**smc3 (Structural maintenance of chromosomes protein), Danio rerio [Q803N2]**

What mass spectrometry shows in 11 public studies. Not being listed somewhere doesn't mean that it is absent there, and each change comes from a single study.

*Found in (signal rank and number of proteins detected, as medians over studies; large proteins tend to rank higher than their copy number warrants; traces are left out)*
sperm	no. 330 of 4700 (1 study)
testis	no. 230 of 1100 (1 study)
larva	no. 440 of 3700 (2 studies, 400 to 490)
larval trunk	no. 1100 of 5700 (1 study)
atrium	no. 1100 of 5300 (1 study)
PAC2 cells	no. 1400 of 6400 (1 study)
ventricle	no. 1300 of 5000 (1 study)
endothelial cells	no. 880 of 2000 (1 study)
embryo	no. 900 of 1500 (1 study)
eye	no. 1300 of 2700 (1 study)
liver	no. 2100 of 5200 (1 study)